Phosphatidylinositol and phosphoinositide species in mouse stomach

Whole stomach was collected from perfused 8-week-old male C57BL/6J mice and snap-frozen. Phosphatidylinositol (PI) and its phosphorylated forms (PIPs) were extracted under acidic conditions and methylated on their phosphates. The lipids were then separated by supercritical fluid chromatography, which resolves the 3-, 4- and 5-phosphate regioisomers, and measured by tandem mass spectrometry. PIPs are low-abundance membrane lipids that direct signalling and vesicle traffic.

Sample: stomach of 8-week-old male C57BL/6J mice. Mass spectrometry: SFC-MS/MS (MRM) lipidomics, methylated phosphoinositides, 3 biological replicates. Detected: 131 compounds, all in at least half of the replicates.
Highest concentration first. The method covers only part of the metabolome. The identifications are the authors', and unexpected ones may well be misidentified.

* PI 38:4
* PI 36:2
* PI 32:0
* PI 38:5
* PI 38:6
* PI 38:3
* PI 40:6
* PI 36:1
* PIP2(4,5) 38:4
* PIP 38:4
* PI 34:0
* PI 40:5
* PIP 36:2
* PI 34:1
* PI 32:1
* PIP2(4,5) 36:2
* PI 40:7
* PIP 34:2
* PIP 34:1
* PIP2(4,5) 34:2
* PIP 32:0
* PIP 36:1
* PI 40:4
* PIP2(4,5) 38:3
* PIP 34:0
* PIP2(4,5) 34:1
* PIP2(4,5) 32:0
* PI 36:5
* PIP2(4,5) 36:4
* PIP 38:3
* PI 40:3
* PIP2(3,5) 38:4
* PIP2(4,5) 36:1
* PIP 36:4
* PIP2(4,5) 34:0
* PIP2(3,4) 38:4
* PIP2(4,5) 38:5
* PIP2(4,5) 38:6
* PIP 38:5
* PI 36:6
* PIP 36:3
* PIP2(4,5) 36:3
* PIP 38:6
* PIP2(3,5) 36:2
* PI 36:0
* PIP 40:6
* PIP2(4,5) 40:6
* PIP 36:0
* PIP2 36:2
* PIP 38:2
* PIP2(3,5) 34:2
* PIP 40:5
* PIP 40:4
* PIP2 32:0
* PIP2(3,5) 32:0
* PIP2(4,5) 40:5
* PIP2(3,5) 34:1
* PIP 36:5
* PIP2 34:2
* PIP2(3,5) 36:4
* PIP2(4,5) 38:2
* PIP2 34:1
* PIP2(3,5) 34:0
* PIP2(4,5) 40:4
* PIP 32:1
* PIP2 34:0
* PIP2(3,4) 38:3
* PIP2(3,5) 38:3
* PIP2(3,5) 36:1
* PIP2 36:1
* PIP 40:3
* PIP 40:7
* PIP2(3,4) 36:4
* PIP2(4,5) 36:0
* PIP 32:2
* PIP 36:6
* PIP3 36:4
* PIP2(4,5) 32:1
* PIP2(3,5) 40:6
* PIP2(4,5) 36:5
* PIP2(3,5) 36:3
* PIP2(3,5) 38:6
* PIP2(3,4) 40:6
* PIP2(3,4) 38:5
* PIP2(4,5) 40:7
* PIP3 38:4
* PIP2(3,5) 38:5
* PIP2(3,4) 38:6
* PIP2(3,5) 40:5
* PIP2(4,5) 40:3
* PIP3 36:3
* PIP2(3,4) 36:3
* PIP2(3,5) 36:0
* PIP2 36:0
* PIP2(3,5) 40:4
* PIP2(3,4) 40:5
* PIP2(3,4) 40:4
* PIP2(3,4) 38:2
* PIP2(3,5) 38:2
* PIP2(4,5) 32:2
* PIP2(3,5) 32:1
* PIP3 38:6
* PIP2(4,5) 36:6
* PIP2 32:1
* PIP2(3,5) 36:5
* PIP2(3,5) 40:3
* PIP2(3,5) 40:7
* PIP3 40:6
* PIP3 40:4
* PIP2(3,4) 40:3
* PIP3 38:5
* PIP2(3,4) 36:6
* PIP3 32:0
* PIP3 38:3
* PIP3 36:5
* PIP2(3,4) 40:7
* PIP3 36:2
* PIP3 34:1
* PIP3 32:2
* PIP2(3,4) 36:5
* PIP3 40:7
* PIP3 40:5
* PIP3 36:0
* PIP3 38:2
* PIP2(3,5) 32:2
* PIP3 36:6
* PIP3 32:1
* PIP3 34:0	seen in 2 of 3
* PIP3 40:3	seen in 2 of 3
* PIP2 32:2
* PIP3 36:1	seen in 2 of 3

After PI 38:4, the largest species is PI 36:2, and saturated PI 32:0 and PI 34:0 are also prominent. PI(4,5)P2 38:4 is the most abundant phosphorylated species. Amounts of minor regioisomers are approximate.